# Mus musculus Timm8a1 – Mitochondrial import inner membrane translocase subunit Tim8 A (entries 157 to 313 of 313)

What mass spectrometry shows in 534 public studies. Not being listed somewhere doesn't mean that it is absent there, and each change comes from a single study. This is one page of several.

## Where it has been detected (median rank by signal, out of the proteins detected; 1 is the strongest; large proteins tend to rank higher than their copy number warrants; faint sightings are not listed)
* embryonic cerebral cortex — rank 2400 of 6200 (2 studies, 2000 to 2800)
* AML cells — rank 2300 of 5600 (1 study)
* KPK cells — rank 1800 of 3700 (1 study)
* cecum — rank 2000 of 4200 (1 study)
* striatum — rank 2200 of 5200 (4 studies, 1600 to 5500)
* osteoclasts — rank 1800 of 3400 (1 study)
* bone marrow-derived macrophages — rank 1900 of 3500 (5 studies, 1300 to 3800)
* diaphragm — rank 2500 of 6100 (1 study)
* bone marrow-derived dendritic cells (Mus musculus with Murine coronavirus) — rank 1600 of 2600 (1 study)
* cardiac outflow tract — rank 2500 of 6200 (1 study)
* lung — rank 2600 of 6200 (12 studies, middle half 2100 to 3000)
* muscle stem cells — rank 2500 of 5900 (2 studies, 2000 to 3000)
* pancreas — rank 2800 of 7400 (2 studies, 1200 to 4500)
* neocortex — rank 2400 of 5100 (1 study)
* gastruloids — rank 2400 of 5000 (1 study)
* pericytes — rank 2400 of 5000 (1 study)
* glomeruli — rank 3300 of 9700 (1 study)
* kidney glomerulus — rank 3200 of 8800 (1 study)
* synovial fluid cells — rank 1900 of 3100 (1 study)
* lung neutrophils — rank 2100 of 3800 (1 study)
* full-grown oocytes — rank 2000 of 3400 (1 study)
* neuroblastoma tumor — rank 3200 of 8200 (2 studies, 770 to 5600)
* adipose tissue — rank 2800 of 6500 (1 study)
* colon epithelium (Mus musculus with Citrobacter rodentium) — rank 2800 of 6300 (1 study)
* spermatogonia — rank 2700 of 5900 (2 studies, 2300 to 3200)
* epididymal white adipose tissue — rank 2500 of 4800 (5 studies, 1000 to 3500)
* mixed forebrain culture — rank 2100 of 3300 (1 study)
* blood basophils — rank 2200 of 3700 (1 study)
* lens — rank 2100 of 3200 (1 study)
* IMG microglial cells — rank 3300 of 7700 (2 studies, 2200 to 4400)
* BMA3.1A7 cells — rank 2800 of 5500 (1 study)
* preosteoclasts — rank 2900 of 5600 (1 study)
* calvaria — rank 2700 of 4600 (1 study)
* alveolar type 2 cells — rank 2500 of 3700 (1 study)
* cytotoxic T cells — rank 3200 of 6000 (3 studies, 950 to 3300)
* hippocampal CA pyramidal cell layer — rank 2600 of 3800 (1 study)
* MutuDC cells — rank 3500 of 6400 (1 study)
* Th17 cells — rank 3500 of 6000 (1 study)
* spinal cord macrophages — rank 4100 of 8400 (1 study)
* immortalized macrophages — rank 3200 of 4900 (1 study)
* distal colon — rank 3600 of 6000 (1 study)
* spermatocytes — rank 3900 of 7000 (1 study)
* lung tumor — rank 3500 of 5500 (1 study)
* proximal colon — rank 3700 of 5900 (1 study)
* testis — rank 4300 of 7800 (4 studies, 3400 to 7200)
* γδT17 cells — rank 3900 of 6100 (1 study)
* ileum — rank 3900 of 6100 (1 study)
* embryo head — rank 4400 of 7400 (1 study)
* lung fibroblasts — rank 4300 of 7100 (1 study)
* dorsal root ganglion — rank 4700 of 7900 (3 studies, 1900 to 5900)
* N9 microglia — rank 4300 of 6300 (1 study)
* round spermatids — rank 4600 of 7000 (1 study)
* visceral adipose tissue — rank 5800 of 8700 (1 study)

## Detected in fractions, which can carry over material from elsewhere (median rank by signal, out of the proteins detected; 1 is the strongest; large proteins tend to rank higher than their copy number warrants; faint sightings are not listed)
* iKras PDAC cells, OOPS organic phase — rank 200 of 2600 (1 study)
* primary hepatocytes, culture medium — rank 240 of 2900 (1 study)
* liver, nuclear extract — rank 500 of 6500 (1 study)
* liver, mitochondria — rank 300 of 2100 (4 studies, 240 to 430)
* kidney, nuclear extract — rank 660 of 7200 (1 study)
* RAW264.7 cells, extracellular vesicles — rank 240 of 930 (1 study)
* heart, mitochondria — rank 320 of 1500 (4 studies, 160 to 800)
* GT1-7 cells, mitochondria — rank 510 of 3400 (1 study)
* brain, mitochondria — rank 480 of 2400 (1 study)
* embryonic stem cells, acid-extracted histones — rank 350 of 1200 (1 study)
* gonadal white adipocytes, culture medium — rank 890 of 6900 (1 study)
* hippocampus, synaptosomes — rank 850 of 5000 (1 study)
* embryonic stem cells, nucleus — rank 1000 of 6700 (1 study)
* GT1-7 cells, light organelle pellet — rank 750 of 3500 (1 study)
* heart, membranes — rank 820 of 3800 (2 studies, 380 to 1300)
* bone marrow neutrophils, neutrophil extracellular traps (Mus musculus with SFTS virus) — rank 870 of 4200 (1 study)
* liver, membranes — rank 870 of 3500 (1 study)
* embryonic stem cells, nuclear extract — rank 1100 of 3800 (1 study)
* bone marrow neutrophils, neutrophil extracellular traps — rank 1400 of 4600 (1 study)

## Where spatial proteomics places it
* mitochondrion — cortical neurons, primary neurons, liver, E14TG2a cells

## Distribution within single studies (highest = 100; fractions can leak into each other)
* liver mitochondria 100, kidney mitochondria 38, brown adipose tissue mitochondria 36, heart mitochondria 33
* left ventricle 100, right ventricle 71, left atrium 17, right atrium 12
* kidney 100, lung 26, spleen 15, thymus 11
* BV-2 cells 100, microglia 11
* heart 100, liver 88, brain 36, kidney 34, down to spleen 3
* dorsal spinal cord 100, dorsal root ganglion 35
* fractions of 4T1 cells: blebbisomes 100, 2800 g pellet 36, motile vesicles 34, large extracellular vesicles 21, down to small extracellular vesicles 3

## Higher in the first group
* primary B cells from mouse lymph nodes; activated vs naive: 27x (n=3)
* B cells purified from lymph nodes of adult C57BL/6 mice; anti-CD40 (40 h) vs naive: 2.5x (n=3)
* B cells purified from lymph nodes of adult C57BL/6 mice; anti-IgM (40 h) vs naive: 4.7x (n=3)
* B cells purified from lymph nodes of adult C57BL/6 mice; anti-IgM + anti-CD40 (40 h) vs naive: 6.7x (n=3)
* B cells purified from lymph nodes of adult C57BL/6 mice; anti-IgM + anti-CD40 + IL-4 (40 h) vs naive: 5.6x (n=3)
* B cells purified from lymph nodes of adult C57BL/6 mice; anti-IgM + IL-4 (40 h) vs naive: 2.8x (n=3)
* biceps femoris muscle of young mice; voluntary wheel running vs sedentary, male mice at ZT16: 1.5x (n=3)
* blastocysts from C57BL/6J female x PWK/PhJ male mice, cultured in vitro from 8-cell embryos vs full-grown oocytes of C57BL/6J female mice; blastocyst vs full-grown oocyte: 8.1x (n=2)
* brain of C57BL/6J mice; 4 weeks vs 1 week of age: 2.2x (n=9)
* crude mitochondrial fraction from brown adipose tissue of adult mice; cold (6 °C) for 24 h vs thermoneutrality (30 °C): 2.1x (n=3)
* crude mitochondrial fraction from brown adipose tissue of adult mice; cold (6 °C) for 3 days vs thermoneutrality (30 °C): 3.1x (n=3)
* crude mitochondrial fraction from brown adipose tissue of adult mice; cold (6 °C) for 7 days vs thermoneutrality (30 °C): 3.4x (n=3)
* brown adipose tissue of mice; 12 weeks high-fat diet vs chow diet, in wild type: 3x (n=4)
* mouse embryonic fibroblasts and early iPSC colonies during reprogramming with Yamanaka factors; CYLD-deficient vs wild-type, day 4 of reprogramming: 1.5x (n=3)
* mouse embryonic fibroblasts and early iPSC colonies during reprogramming with Yamanaka factors; day 3 vs day 0 of reprogramming, wild-type: 2.9x (n=3)
* mouse embryonic fibroblasts and early iPSC colonies during reprogramming with Yamanaka factors; day 3 vs day 0 of reprogramming, CYLD-deficient: 2.2x (n=3)
* gastrocnemius muscle of adult male mice; COX10 knockout vs wild type: 3.8x (n=3)
* ultrapure mitochondria isolated from hearts of 17-week-old mice; Ssbp1 knockout vs control: 2.4x (n=5)
* Percoll-purified mitochondria from hearts of mice; Polrmt knockout vs control: 1.8x (n=9)
* Percoll-purified mitochondria from hearts of mice; Tfam knockout vs control: quantified only in Tfam KO (n=2)
* Percoll-purified mitochondria from hearts of mice; Mterf4 knockout vs control: 2x (n=4)
* Percoll-purified mitochondria from hearts of mice; Twnk knockout vs control: 1.7x (n=3)
* immortalized mouse macrophages with CRISPR MARCKS knockout; LPS (6 h) vs untreated, in MARCKS knockout cells: 1.5x (n=3)
* immortalized mouse macrophages with CRISPR MARCKS knockout; LPS (24 h) vs untreated, in MARCKS knockout cells: 1.7x (n=3)
* intestinal epithelial cells isolated from the colon of mice; wild-type Citrobacter rodentium infection vs uninfected: 1.3x (n=2)
* kidney of C57BL/6J mice; 4 weeks vs 1 week of age: 2.1x (n=10)
* liver of male C57BL/6 mice; NPLC0393 vs no NPLC0393, both with CCl4: 1.3x (n=3)
* liver tissue of adult male C57BL/6N mice on a high-fat diet; IMT vs vehicle, both on a high-fat diet: 1.6x (n=3)
* liver of mice; liver-specific Lonp1 knockout vs wild type: 2.8x (n=3)
* cultured primary mouse mast cells; IgE and IL-4 vs untreated: 1.8x (n=4)
* cultured primary mouse mast cells; IgE and IL-33 vs untreated: 1.8x (n=4)
* cultured primary mouse mast cells; IL-4 and IL-33 vs untreated: 1.9x (n=4)
* cultured primary mouse mast cells; IgE, IL-4 and IL-33 vs untreated: 1.7x (n=4)
* mouse MBEC4 brain microvascular endothelial cells; low arginine vs normal arginine medium, both with DMSO: 1.7x (n=3)
* mouse MBEC4 brain microvascular endothelial cells; low arginine vs normal arginine medium, both with GCN2iB: 1.7x (n=3)
* mouse NIH-3T3 fibroblasts; valinomycin vs vehicle: 3.6x (n=3)
* conditioned medium from ex vivo cultured perigonadal adipose tissue of adult male C57BL/6J mice; overfeeding-induced obesity vs ad libitum obesity: 2.2x (n=5)
* quadriceps muscle of young mice; voluntary wheel running vs sedentary, female mice at ZT16: 1.6x (n=3)
* subcutaneous white adipose tissue of male C57BL/6J mice; cold (5 °C) vs thermoneutral (30 °C), 3 weeks: 4.7x (n=5)
* testis of six-week-old male C57 mice; NHWD870 (4 mg/kg, 3 weeks) vs untreated: 1.4x (n=3)
* in vitro polarised CD4+ T cells from spleen and lymph nodes of mice; pathogenic Th2 (TSLP + anti-GITR) vs classical Th2 polarisation, in HDAC1 knockout cells: 1.3x (n=4)
* visceral white adipose tissue of adult male C57BL/6 mice; high-fat diet vs control diet: 1.7x (n=6)

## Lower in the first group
* 3T3-L1 adipocytes differentiated in culture; Lactobacillus reuteri lysate vs untreated, day 8 of differentiation: 1.6x (n=4)
* membrane fraction of bone marrow cells from INR leukemic mice co-cultured with bone marrow endothelial cells; Compound 27 Elovl1 inhibitor (7 days) vs vehicle: 2.5x (n=3)
* CD8+ T cells from wild-type mice; CD3/CD28 stimulation for 48 h vs not stimulated, Foxk1 knockout: 2.5x (n=4)
* in vitro activated cytotoxic T lymphocytes from mouse, maintained in IL-2; Usp30 knockout vs wild type, IL-2 maintained: 5.5x (n=4)
* in vitro activated cytotoxic T lymphocytes from mouse, maintained in IL-2; Usp30 knockout vs wild type, both restimulated with anti-CD3 for 4.5 h plus cycloheximide: 2.9x (n=4)
* distal colon of mice; treated vs untreated: 1.6x (n=8)
* female 1.8 XX mouse embryonic stem cells; XO vs XX wild type: 2.1x (n=6)
* hearts of mice; Rbm20-R636Q homozygous (DCM) vs wild type, both given PBS: 1.5x (n=4)
* kidney of adult mice; unilateral ureteral obstruction vs sham operation: 3.5x (n=5)
* kidney of male mice; ischemia-reperfusion injury vs sham, both on methionine-deprived diet: 2.1x (n=3)
* liver of male C57BL/6 mice; CCl4 vs olive oil control: 1.4x (n=3)
* liver of adult male B6129SF1/J mice; Western diet with sugar water vs low-fat control diet: 3.2x (n=10)
* primary hepatocytes isolated from liver of adult male C57BL/6NTac mice and 2D-cultured vs liver of adult male C57BL/6NTac mice; 24 h 2D culture of primary hepatocytes vs whole liver: 2.2x (n=8)
* right ventricle of mice; Pkp2 conditional knockout vs control: 1.5x (n=5)
* sorted male germ cells from mouse testis; early pachytene vs zygotene spermatocytes: 2.1x (n=3)
* sorted male germ cells from mouse testis; early diplotene vs late pachytene spermatocytes: 1.8x (n=3)
* flow-sorted splenic CD4+ T cells from Plasmodium chabaudi-infected mice at day 6 of infection; activated (CD11a-positive) vs control (CD11a-negative) CD4+ T cells, in P2rx7 knockout mice: 2.1x (n=3)

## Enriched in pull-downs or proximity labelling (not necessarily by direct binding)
* TurboGFP-Trap pull-downs from mouse IBA brown pre-adipocyte cells with doxycycline-inducible tGFP constructs; TRIB3-tGFP pull-down vs tGFP alone: 15x (n=3)

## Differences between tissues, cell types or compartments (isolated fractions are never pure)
* extracellular vesicles from mouse 4T1 breast cancer cells; MoVes vs small EVs: 12x higher (n=3)
* Mus musculus brain; MDVs vs parental mitochondria, PINK1 wild-type: 2.3x higher (n=3)
* Mus musculus; dorsal spinal cord vs dorsal root ganglia: 2.9x higher (n=6)
* FACS-sorted cells from mouse embryonic stem cell-derived gastruloids; RFP-positive vs reporter-negative cells: 1.8x lower (n=3)
* Mus musculus mitochondria; kidney vs liver: 2.5x lower (n=5)
* heart tissue of mice; left atrium vs left ventricle: 5.3x lower (n=3)
* Mus musculus mitochondria; liver vs heart: 3x higher (n=5)
* Mus musculus; lung vs kidney: 4.3x lower (n=3)
* Mus musculus nuclear extract; lung vs liver, ZT7: 2.7x lower (n=3)
* Mus musculus nuclear extract; lung vs liver, ZT10: 5x lower (n=3)
* mouse neural stem cells; nucleus vs whole cell input: 2.4x higher (n=4)
* mouse neural stem cells; nucleus vs cytosol: 2.1x higher (n=4)
* Mus musculus; preCFU-E vs preMegE, both wild type: 1.6x higher (n=3)
* heart tissue of mice; right atrium vs right ventricle: 5.3x lower (n=3)
* Mus musculus; epithelial cell-enriched fraction vs whole jejunum tissue: 1.6x higher (n=9)
* Mus musculus; thymus vs spleen: 1.5x lower (n=3)

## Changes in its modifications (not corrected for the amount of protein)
* S96 phosphorylation (Q9WVA2): mouse 3T3-L1 adipocytes differentiated in culture; dexamethasone vs untreated, both unstimulated: 2x lower (n=4)